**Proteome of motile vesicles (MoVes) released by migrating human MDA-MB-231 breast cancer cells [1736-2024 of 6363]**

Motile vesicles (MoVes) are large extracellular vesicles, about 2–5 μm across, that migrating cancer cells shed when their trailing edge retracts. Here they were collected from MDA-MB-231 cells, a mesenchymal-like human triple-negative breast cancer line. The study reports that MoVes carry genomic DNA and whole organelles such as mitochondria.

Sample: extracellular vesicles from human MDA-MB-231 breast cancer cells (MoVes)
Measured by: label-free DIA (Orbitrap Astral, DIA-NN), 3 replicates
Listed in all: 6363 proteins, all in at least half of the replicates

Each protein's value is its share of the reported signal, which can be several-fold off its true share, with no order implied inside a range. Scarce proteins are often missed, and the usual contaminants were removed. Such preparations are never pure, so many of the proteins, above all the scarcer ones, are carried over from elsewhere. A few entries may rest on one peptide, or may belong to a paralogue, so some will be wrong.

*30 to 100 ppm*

| Symbol | Name | Usual location |
| --- | --- | --- |
| AAAS | Aladin | nucleus and nuclear pore complex |
| ABCB8 | Mitochondrial potassium channel ATP-binding subunit | mitochondrion |
| ABHD14B | Putative protein-lysine deacylase ABHD14B | cytoplasm and nucleus |
| ABHD16A | Phosphatidylserine lipase ABHD16A | membrane |
| ABL2 | Tyrosine-protein kinase ABL2 | cytoplasm and cytoskeleton |
| ACOT8 | Acyl-coenzyme A thioesterase 8 | peroxisome |
| ACP1 | Low molecular weight phosphotyrosine protein phosphatase | cytoplasm |
| ACSS3 | Acyl-CoA synthetase short-chain family member 3, mitochondrial | mitochondrion |
| ACTA1 | Actin, alpha skeletal muscle | cytoplasm and cytoskeleton |
| ACTR10 | Actin-related protein 10 | cytoplasm and cytoskeleton |
| AHCYL1 | S-adenosylhomocysteine hydrolase-like protein 1 | endoplasmic reticulum and cytoplasm |
| AK1 | Adenylate kinase isoenzyme 1 | cytoplasm |
| ALDH5A1 | Succinate-semialdehyde dehydrogenase, mitochondrial | mitochondrion |
| ALG6 | Dolichyl pyrophosphate Man9GlcNAc2 alpha-1,3-glucosyltransferase | endoplasmic reticulum |
| AP1B1 | AP-1 complex subunit beta-1 | Golgi and cytoplasmic vesicle |
| AP3B1 | AP-3 complex subunit beta-1 | cytoplasmic vesicle and clathrin-coated vesicle membrane |
| AP3D1 | AP-3 complex subunit delta-1 | cytoplasm and Golgi |
| ARAF | Serine/threonine-protein kinase A-Raf |  |
| ARL3 | ADP-ribosylation factor-like protein 3 | Golgi and cytoplasm |
| ATP11C | Phospholipid-transporting ATPase IG | cell membrane and endoplasmic reticulum |
| ATP13A1 | Endoplasmic reticulum transmembrane helix translocase | endoplasmic reticulum |
| ATP6AP2 | Renin receptor | endoplasmic reticulum and lysosome |
| ATP6V1B2 | V-type proton ATPase subunit B, brain isoform | apical cell membrane and melanosome |
| ATPAF2 | ATP synthase mitochondrial F1 complex assembly factor 2 | mitochondrion |
| ATRN | Attractin | cell membrane and secreted |
| BAIAP2 | BAR/IMD domain-containing adapter protein 2 | cytoplasm and membrane |
| BCAP29 | B-cell receptor-associated protein 29 | endoplasmic reticulum |
| BLVRA | Biliverdin reductase A | cytoplasm and cytosol |
| BTN3A3 | Butyrophilin subfamily 3 member A3 | cell membrane |
| BZW2 | eIF5-mimic protein 1 | cytoplasm |
| C4A | Complement C4-A | secreted and synapse |
| CALCOCO2 | Calcium-binding and coiled-coil domain-containing protein 2 | cytoplasm and perinuclear region |
| CAPRIN1 | Caprin-1 | cytoplasm and cytoplasmic ribonucleoprotein granule |
| CCDC127 | Coiled-coil domain-containing protein 127 |  |
| CD40 | Tumor necrosis factor receptor superfamily member 5 | cell membrane and secreted |
| CFL2 | Cofilin-2 | nucleus and cytoplasm |
| CHMP3 | Charged multivesicular body protein 3 | cytoplasm and cytosol |
| CHPF2 | Chondroitin sulfate glucuronyltransferase | Golgi |
| CLDN3 | Claudin-3 | cell junction and tight junction |
| CLDND1 | Claudin domain-containing protein 1 | cell junction and tight junction |
| CLN6 | Ceroid-lipofuscinosis neuronal protein 6 | endoplasmic reticulum |
| CMC2 | COX assembly mitochondrial protein 2 homolog | mitochondrion |
| CNNM3 | Metal transporter CNNM3 | cell membrane |
| COPB2 | Coatomer subunit beta' | cytoplasm and cytosol |
| COQ9 | Ubiquinone biosynthesis protein COQ9, mitochondrial | mitochondrion |
| COX14 | Cytochrome c oxidase assembly protein COX14 | mitochondrion |
| COX15 | Heme A synthase COX15 | mitochondrion |
| CST1 | Cystatin-SN | secreted |
| CTDSPL | CTD small phosphatase-like protein | nucleus |
| CTPS1 | CTP synthase 1 | cytoplasm and cytosol |
| CTTN | Src substrate cortactin | cytoplasm and cytoskeleton |
| CUL4B | Cullin-4B | cytoplasm and nucleus |
| CYB5A | Cytochrome b5 | endoplasmic reticulum and microsome membrane |
| DBT | Lipoamide acyltransferase component of branched-chain alpha-keto acid dehydrogenase complex, mitochondrial | mitochondrion |
| DDAH1 | N(G),N(G)-dimethylarginine dimethylaminohydrolase 1 |  |
| DDX17 | Probable ATP-dependent RNA helicase DDX17 | nucleus and nucleolus |
| DHCR24 | Delta(24)-sterol reductase | endoplasmic reticulum and Golgi |
| DHRSX | Polyprenol dehydrogenase | lipid droplet and secreted |
| DHX35 | Probable ATP-dependent RNA helicase DHX35 |  |
| DHX9 | ATP-dependent RNA helicase A | nucleus and nucleoplasm |
| DNM1L | Dynamin-1-like protein | cytoplasm and cytosol |
| DOCK5 | Dedicator of cytokinesis protein 5 | cytoplasm and cell membrane |
| DOCK7 | Dedicator of cytokinesis protein 7 | cell projection and axon |
| DOLK | Dolichol kinase | endoplasmic reticulum |
| DPY19L4 | Probable C-mannosyltransferase DPY19L4 | membrane |
| DRG2 | Developmentally-regulated GTP-binding protein 2 | nucleus and cytoplasm |
| DSG2 | Desmoglein-2 | cell membrane and cell junction |
| DSP | Desmoplakin | cell junction and desmosome |
| EEF1E1 | Eukaryotic translation elongation factor 1 epsilon-1 | cytoplasm and cytosol |
| EIF2S2 | Eukaryotic translation initiation factor 2 subunit 2 | cytoplasm and cytosol |
| EIF4G2 | Eukaryotic translation initiation factor 4 gamma 2 |  |
| EIF5 | Eukaryotic translation initiation factor 5 | cytoplasm |
| EMC4 | ER membrane protein complex subunit 4 | endoplasmic reticulum |
| ENG | Endoglin | cell membrane |
| EPRS1 | Bifunctional glutamate/proline--tRNA ligase | cytoplasm and cytosol |
| EPS8L2 | Epidermal growth factor receptor kinase substrate 8-like protein 2 | cytoplasm and cell projection |
| ESD | S-formylglutathione hydrolase | cytoplasm and cytoplasmic vesicle |
| EXOC4 | Exocyst complex component 4 | midbody and midbody ring |
| FAM20B | Glycosaminoglycan xylosylkinase | Golgi |
| FKBP4 | Peptidyl-prolyl cis-trans isomerase FKBP4 | cytoplasm and cytosol |
| FLAD1 | FAD synthase | mitochondrion and cytoplasm |
| FRRS1 | Ferric-chelate reductase 1 | membrane |
| GALNT6 | Polypeptide N-acetylgalactosaminyltransferase 6 | Golgi |
| GAPVD1 | GTPase-activating protein and VPS9 domain-containing protein 1 | membrane and endosome |
| GATB | Glutamyl-tRNA(Gln) amidotransferase subunit B, mitochondrial | mitochondrion |
| GBF1 | Golgi-specific brefeldin A-resistance guanine nucleotide exchange factor 1 | Golgi and endoplasmic reticulum |
| GCLM | Glutamate--cysteine ligase regulatory subunit |  |
| GGH | Gamma-glutamyl hydrolase | secreted and extracellular space |
| GIPC1 | PDZ domain-containing protein GIPC1 | cytoplasm and membrane |
| GK | Glycerol kinase | mitochondrion and nucleus |
| GLT8D1 | Glycosyltransferase 8 domain-containing protein 1 | membrane |
| GNG5 | Guanine nucleotide-binding protein G(I)/G(S)/G(O) subunit gamma-5 | cell membrane |
| GPAT3 | Glycerol-3-phosphate acyltransferase 3 | endoplasmic reticulum |
| GPS1 | COP9 signalosome complex subunit 1 | cytoplasm and nucleus |
| H3-7 | Histone H3-7 | nucleus and chromosome |
| H6PD | GDH/6PGL endoplasmic bifunctional protein | endoplasmic reticulum |
| HAGH | Hydroxyacylglutathione hydrolase, mitochondrial | mitochondrion and cytoplasm |
| HGS | Hepatocyte growth factor-regulated tyrosine kinase substrate | cytoplasm and early endosome membrane |
| HK2 | Hexokinase-2 | mitochondrion and cytoplasm |
| HMGCL | Hydroxymethylglutaryl-CoA lyase, mitochondrial | mitochondrion and peroxisome |
| HNRNPC | Heterogeneous nuclear ribonucleoproteins C1/C2 | nucleus |
| HNRNPM | Heterogeneous nuclear ribonucleoprotein M | nucleus and nucleolus |
| HSPBP1 | Hsp70-binding protein 1 |  |
| IER3IP1 | Immediate early response 3-interacting protein 1 | endoplasmic reticulum |
| IGFBP7 | Insulin-like growth factor-binding protein 7 | secreted |
| INSR | Insulin receptor | cell membrane and late endosome |
| IPO9 | Importin-9 | cytoplasm and nucleus |
| ISCU | Iron-sulfur cluster assembly enzyme ISCU | mitochondrion and cytoplasm |
| IST1 | IST1 homolog | cytoplasmic vesicle and cytoplasm |
| ITCH | E3 ubiquitin-protein ligase Itchy homolog | cell membrane and cytoplasm |
| ITPR2 | Inositol 1,4,5-trisphosphate-gated calcium channel ITPR2 | endoplasmic reticulum and cytoplasmic vesicle |
| KCT2 | Keratinocyte-associated transmembrane protein 2 | membrane |
| KDELR3 | ER lumen protein-retaining receptor 3 | endoplasmic reticulum and Golgi |
| KEAP1 | Kelch-like ECH-associated protein 1 | cytoplasm and nucleus |
| KIAA0319L | Dyslexia-associated protein KIAA0319-like protein | cytoplasmic granule membrane and Golgi |
| KIRREL3 | Kin of IRRE-like protein 3 | cell membrane and secreted |
| KYAT3 | Kynurenine--oxoglutarate transaminase 3 |  |
| LAMP2 | Lysosome-associated membrane glycoprotein 2 | lysosome and endosome membrane |
| LEMD3 | Inner nuclear membrane protein Man1 | nucleus |
| LIPA | Lysosomal acid lipase/cholesteryl ester hydrolase | lysosome |
| LMBR1 | Limb region 1 protein homolog | membrane |
| LPCAT1 | Lysophosphatidylcholine acyltransferase 1 | endoplasmic reticulum and Golgi |
| M6PR | Cation-dependent mannose-6-phosphate receptor | lysosome |
| MACROH2A1 | Core histone macro-H2A.1 | nucleus and chromosome |
| MAGED2 | Melanoma-associated antigen D2 |  |
| MAN1B1 | Endoplasmic reticulum mannosyl-oligosaccharide 1,2-alpha-mannosidase | endoplasmic reticulum |
| MAP1B | Microtubule-associated protein 1B | cytoplasm and cytoskeleton |
| MAPK1 | Mitogen-activated protein kinase 1 | cytoplasm and cytoskeleton |
| MARS2 | Methionine--tRNA ligase, mitochondrial | mitochondrion |
| MBLAC2 | Acyl-coenzyme A thioesterase MBLAC2 | endoplasmic reticulum and cell membrane |
| MCCC1 | Methylcrotonoyl-CoA carboxylase subunit alpha, mitochondrial | mitochondrion |
| MEAK7 | MTOR-associated protein MEAK7 | membrane and cytoplasm |
| MFSD5 | Molybdate-anion transporter | cell membrane |
| MMAB | Corrinoid adenosyltransferase MMAB | mitochondrion |
| MPV17L2 | Mpv17-like protein 2 | membrane and mitochondrion |
| MRPL16 | Large ribosomal subunit protein uL16m | mitochondrion |
| MRPL42 | Large ribosomal subunit protein mL42 | mitochondrion |
| MRPS18A | Large ribosomal subunit protein mL66 | mitochondrion |
| MRPS24 | Small ribosomal subunit protein uS3m | mitochondrion |
| MTERF3 | Transcription termination factor 3, mitochondrial | mitochondrion |
| MTERF4 | Transcription termination factor 4, mitochondrial | mitochondrion |
| MTPN | Myotrophin | cytoplasm and nucleus |
| NCL | Nucleolin | nucleus and nucleolus |
| NDFIP2 | NEDD4 family-interacting protein 2 | endosome membrane and Golgi |
| NDST1 | Bifunctional heparan sulfate N-deacetylase/N-sulfotransferase 1 | Golgi |
| NDUFC2 | NADH dehydrogenase [ubiquinone] 1 subunit C2 | mitochondrion |
| NENF | Neudesin | secreted and extracellular space |
| NIPSNAP2 | Protein NipSnap homolog 2 | mitochondrion |
| NMT1 | Glycylpeptide N-tetradecanoyltransferase 1 | cytoplasm and cytosol |
| NRDC | Nardilysin | mitochondrion and cell projection |
| NT5C2 | Cytosolic purine 5'-nucleotidase | cytoplasm and cytosol |
| NUP88 | Nuclear pore complex protein Nup88 | nucleus and nuclear pore complex |
| OSBPL3 | Oxysterol-binding protein-related protein 3 | endoplasmic reticulum and cytoplasm |
| OSBPL8 | Oxysterol-binding protein-related protein 8 | endoplasmic reticulum and nucleus |
| OXCT1 | Succinyl-CoA:3-ketoacid coenzyme A transferase 1, mitochondrial | mitochondrion |
| PACSIN3 | Protein kinase C and casein kinase substrate in neurons protein 3 | cytoplasm and cell membrane |
| PALS2 | Protein PALS2 | membrane |
| PDCD10 | Programmed cell death protein 10 | cytoplasm and Golgi |
| PDK1 | [Pyruvate dehydrogenase (acetyl-transferring)] kinase isozyme 1, mitochondrial | mitochondrion |
| PDSS1 | All trans-polyprenyl-diphosphate synthase PDSS1 | mitochondrion |
| PFDN1 | Prefoldin subunit 1 |  |
| PGS1 | CDP-diacylglycerol--glycerol-3-phosphate 3-phosphatidyltransferase, mitochondrial | mitochondrion |
| PHGDH | D-3-phosphoglycerate dehydrogenase |  |
| PHLDA1 | Pleckstrin homology-like domain family A member 1 | cytoplasm and cytoplasmic vesicle |
| PHLDA2 | Pleckstrin homology-like domain family A member 2 | cytoplasm and membrane |
| PIP4K2A | Phosphatidylinositol 5-phosphate 4-kinase type-2 alpha | cell membrane and nucleus |
| PIP4P1 | Type 1 phosphatidylinositol 4,5-bisphosphate 4-phosphatase | late endosome membrane and lysosome |
| PKP2 | Plakophilin-2 | nucleus and cell junction |
| PLAT | Tissue-type plasminogen activator | secreted and extracellular space |
| PLSCR4 | Phospholipid scramblase 4 | cell membrane and nucleus |
| POFUT2 | GDP-fucose protein O-fucosyltransferase 2 | endoplasmic reticulum and Golgi |
| POGLUT1 | Protein O-glucosyltransferase 1 | endoplasmic reticulum |
| POLG2 | DNA polymerase subunit gamma-2 | mitochondrion |
| POLR2A | DNA-directed RNA polymerase II subunit RPB1 | nucleus and cytoplasm |
| POMK | Protein O-mannose kinase | endoplasmic reticulum |
| PPIC | Peptidyl-prolyl cis-trans isomerase C | cytoplasm |
| PPME1 | Protein phosphatase methylesterase 1 |  |
| PPOX | Protoporphyrinogen oxidase | mitochondrion |
| PPP1CC | Serine/threonine-protein phosphatase PP1-gamma catalytic subunit | cytoplasm and nucleus |
| PPP6C | Serine/threonine-protein phosphatase 6 catalytic subunit | mitochondrion and cytoplasm |
| PPT1 | Palmitoyl-protein thioesterase 1 | lysosome and secreted |
| PRKAR1A | cAMP-dependent protein kinase type I-alpha regulatory subunit | cell membrane |
| PRKDC | DNA-dependent protein kinase catalytic subunit | nucleus and nucleolus |
| PSMB5 | Proteasome subunit beta type-5 | cytoplasm and nucleus |
| PSMC6 | 26S proteasome regulatory subunit 10B | cytoplasm and nucleus |
| PSMD4 | 26S proteasome non-ATPase regulatory subunit 4 |  |
| PSPH | Phosphoserine phosphatase | cytoplasm and cytosol |
| PTBP1 | Polypyrimidine tract-binding protein 1 | nucleus |
| PTGFRN | Prostaglandin F2 receptor negative regulator | endoplasmic reticulum and Golgi |
| PTPMT1 | Phosphatidylglycerophosphatase and protein-tyrosine phosphatase 1 | mitochondrion |
| PTPRG | Receptor-type tyrosine-protein phosphatase gamma | membrane |
| PUS1 | Pseudouridylate synthase 1 homolog | mitochondrion and nucleus |
| QTRT1 | Queuine tRNA-ribosyltransferase catalytic subunit 1 | cytoplasm and mitochondrion |
| RAB11B | Ras-related protein Rab-11B | recycling endosome membrane and cytoplasmic vesicle |
| RAB21 | Ras-related protein Rab-21 | endoplasmic reticulum and Golgi |
| RAB35 | Ras-related protein Rab-35 | cell membrane and membrane |
| RAB3IP | Rab-3A-interacting protein | cytoplasm and nucleus |
| RABGGTB | Geranylgeranyl transferase type-2 subunit beta |  |
| RABIF | Guanine nucleotide exchange factor MSS4 |  |
| RANBP1 | Ran-specific GTPase-activating protein |  |
| RANGAP1 | Ran GTPase-activating protein 1 | cytoplasm and nucleus |
| RARS2 | Probable arginine--tRNA ligase, mitochondrial | mitochondrion |
| RCN2 | Reticulocalbin-2 | endoplasmic reticulum |
| RHBDF2 | Inactive rhomboid protein 2 | endoplasmic reticulum and cell membrane |
| RHOG | Rho-related GTP-binding protein RhoG | cell membrane |
| RIDA | 2-iminobutanoate/2-iminopropanoate deaminase | cytoplasm and nucleus |
| RNF167 | E3 ubiquitin-protein ligase RNF167 | lysosome and endosome membrane |
| ROCK2 | Rho-associated protein kinase 2 | cytoplasm and cell membrane |
| ROR1 | Inactive tyrosine-protein kinase transmembrane receptor ROR1 | membrane and cell projection |
| RPL23A | Large ribosomal subunit protein uL23 | cytoplasm and nucleus |
| RPL26 | Large ribosomal subunit protein uL24 | cytoplasm |
| RPL38 | Large ribosomal subunit protein eL38 | cytoplasm |
| RPS19 | Small ribosomal subunit protein eS19 | cytoplasm and nucleus |
| RPS28 | Small ribosomal subunit protein eS28 | cytoplasm and cytosol |
| RUFY1 | RUN and FYVE domain-containing protein 1 | early endosome membrane |
| SCRN1 | Secernin-1 | cytoplasm |
| SEC23B | Protein transport protein Sec23B | cytoplasmic vesicle and copii-coated vesicle membrane |
| SEC24C | Protein transport protein Sec24C | cytoplasmic vesicle and copii-coated vesicle membrane |
| SEMA4B | Semaphorin-4B | membrane |
| SEPTIN11 | Septin-11 | cytoplasm and cytoskeleton |
| SET | Protein SET | cytoplasm and cytosol |
| SFT2D2 | Vesicle transport protein SFT2B | membrane |
| SFXN4 | Sideroflexin-4 | mitochondrion |
| SGMS2 | Phosphatidylcholine:ceramide cholinephosphotransferase 2 | cell membrane and Golgi |
| SGTA | Small glutamine-rich tetratricopeptide repeat-containing protein alpha | cytoplasm and nucleus |
| SH3GL1 | Endophilin-A2 | cytoplasm and early endosome membrane |
| SHCBP1 | SHC SH2 domain-binding protein 1 | midbody and cytoplasm |
| SLC16A7 | Monocarboxylate transporter 2 | cell membrane and basolateral cell membrane |
| SLC25A29 | Mitochondrial basic amino acids transporter | mitochondrion |
| SLC26A2 | Sulfate transporter | cell membrane and apical cell membrane |
| SLC38A2 | Sodium-coupled neutral amino acid symporter 2 | cell membrane |
| SLC49A4 | Solute carrier family 49 member 4 | lysosome |
| SLC5A3 | Sodium/myo-inositol cotransporter | apical cell membrane and basolateral cell membrane |
| SMAD3 | Mothers against decapentaplegic homolog 3 | cytoplasm and nucleus |
| SMIM20 | Small integral membrane protein 20 | mitochondrion and secreted |
| SMS | Spermine synthase |  |
| SNRPB | Small nuclear ribonucleoprotein-associated proteins B and B' | cytoplasm and cytosol |
| SNTB2 | Beta-2-syntrophin | membrane and cytoplasmic vesicle |
| SNX1 | Sorting nexin-1 | endosome membrane and Golgi |
| SNX17 | Sorting nexin-17 | cytoplasm and early endosome |
| SNX2 | Sorting nexin-2 | early endosome membrane and cell projection |
| SRPK1 | SRSF protein kinase 1 | cytoplasm and nucleus |
| STARD7 | StAR-related lipid transfer protein 7, mitochondrial | mitochondrion |
| STAT1 | Signal transducer and activator of transcription 1-alpha/beta | cytoplasm and nucleus |
| STK24 | Serine/threonine-protein kinase 24 | cytoplasm and nucleus |
| STRAP | Serine-threonine kinase receptor-associated protein | cytoplasm and nucleus |
| STXBP2 | Syntaxin-binding protein 2 |  |
| SUB1 | Activated RNA polymerase II transcriptional coactivator p15 | nucleus |
| SUCO | SUN domain-containing ossification factor | rough endoplasmic reticulum membrane |
| SUN2 | SUN domain-containing protein 2 | nucleus and endosome membrane |
| SYNGR1 | Synaptogyrin-1 | cytoplasmic vesicle and secretory vesicle |
| SYNJ2BP | Synaptojanin-2-binding protein | mitochondrion |
| TAP2 | Antigen peptide transporter 2 | endoplasmic reticulum |
| TAX1BP1 | Tax1-binding protein 1 | cytoplasm and mitochondrion |
| TBCD | Tubulin-specific chaperone D | cell junction and tight junction |
| THOP1 | Thimet oligopeptidase | cytoplasm |
| TIMM17A | Mitochondrial import inner membrane translocase subunit Tim17-A | mitochondrion |
| TIMM17B | Mitochondrial import inner membrane translocase subunit Tim17-B | mitochondrion |
| TIMMDC1 | Complex I assembly factor TIMMDC1, mitochondrial | mitochondrion |
| TIMP1 | Metalloproteinase inhibitor 1 | secreted |
| TIMP3 | Metalloproteinase inhibitor 3 | secreted and extracellular space |
| TMED2 | Transmembrane emp24 domain-containing protein 2 | cytoplasmic vesicle membrane and cytoplasmic vesicle |
| TMEM128 | Transmembrane protein 128 | membrane |
| TMEM177 | Transmembrane protein 177 | mitochondrion |
| TMEM205 | Transmembrane protein 205 | membrane |
| TMEM214 | Transmembrane protein 214 | endoplasmic reticulum |
| TMEM92 | Transmembrane protein 92 | membrane |
| TMX2 | Thioredoxin-related transmembrane protein 2 | endoplasmic reticulum and mitochondrion |
| TOLLIP | Toll-interacting protein | cytoplasm and endosome |
| TOMM40L | Mitochondrial import receptor subunit TOM40B | mitochondrion |
| TPRA1 | Transmembrane protein adipocyte-associated 1 | membrane |
| TRAPPC11 | Trafficking protein particle complex subunit 11 | Golgi |
| TRIOBP | TRIO and F-actin-binding protein | nucleus and cytoplasm |
| TSR1 | Pre-rRNA-processing protein TSR1 homolog | nucleus and nucleolus |
| TTC1 | Tetratricopeptide repeat protein 1 |  |
| TUBB2A | Tubulin beta-2A chain | cytoplasm and cytoskeleton |
| UAP1 | UDP-N-acetylhexosamine pyrophosphorylase | cytoplasm and cytosol |
| UBE4A | Ubiquitin conjugation factor E4 A | cytoplasm |
| UBR4 | E3 ubiquitin-protein ligase UBR4 | cytoplasm and cytoskeleton |
| UGT8 | 2-hydroxyacylsphingosine 1-beta-galactosyltransferase | membrane and endoplasmic reticulum |
| VAC14 | Protein VAC14 homolog | endosome membrane and microsome membrane |
| VTA1 | Vacuolar protein sorting-associated protein VTA1 homolog | cytoplasm and endosome membrane |
| WARS2 | Tryptophan--tRNA ligase, mitochondrial | mitochondrion |
| WBP2 | WW domain-binding protein 2 | cytoplasm and nucleus |
| XPOT | Exportin-T | nucleus and cytoplasm |
| YBEY | Endoribonuclease YbeY | nucleus |
| YIF1A | Protein YIF1A | endoplasmic reticulum and Golgi |
| YIPF6 | Protein YIPF6 | Golgi |
| ZDHHC6 | Palmitoyltransferase ZDHHC6 | endoplasmic reticulum |